# LOC100779628 – AMP-dependent synthetase/ligase domain-containing protein, Glycine max [I1MI23]

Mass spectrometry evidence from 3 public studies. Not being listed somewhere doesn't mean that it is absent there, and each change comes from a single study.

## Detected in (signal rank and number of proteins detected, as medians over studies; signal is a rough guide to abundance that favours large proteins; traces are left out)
- root — #1700 of 5500 (1 study)
- alternative protein food — #2300 of 4300 (1 study)
- leaf — #3800 of 7200 (1 study)